# Canis lupus PRKCSH (Protein kinase C substrate 80K-H)

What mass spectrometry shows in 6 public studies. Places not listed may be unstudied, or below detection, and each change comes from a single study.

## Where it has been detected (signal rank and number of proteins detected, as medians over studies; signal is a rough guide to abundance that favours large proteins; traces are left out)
  endothelial colony-forming cells [rank 610 of 7200 (1 study)]
  MDCK cells (Canis lupus familiaris with Influenza A virus) [rank 340 of 1300 (1 study)]
  SI-6 cells (Canis lupus familiaris with Influenza A virus) [rank 340 of 1300 (1 study)]
  cerebrospinal fluid [rank 610 of 1000 (1 study)]
  mammary tumor [rank 990 of 2000 (1 study)]

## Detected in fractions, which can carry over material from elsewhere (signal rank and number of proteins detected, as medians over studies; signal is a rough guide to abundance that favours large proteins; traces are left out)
  distal colon, mucus [rank 640 of 3600 (1 study)]
  ileum, mucus [rank 670 of 3100 (1 study)]
  jejunum, mucus [rank 730 of 3500 (1 study)]
  duodenum, mucus [rank 740 of 3300 (1 study)]
  proximal colon, mucus [rank 750 of 3200 (1 study)]
  cecum, mucus [rank 700 of 2700 (1 study)]

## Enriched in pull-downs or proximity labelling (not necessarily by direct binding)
  anti-GFP pull-downs from MDCK-C7 cells expressing tagged human claudins or GFP | claudin 11 pull-down vs GFP alone | 2x (n=4)
  anti-GFP pull-downs from MDCK-C7 cells expressing tagged human claudins or GFP | claudin 9 pull-down vs GFP alone | 2.2x (n=4)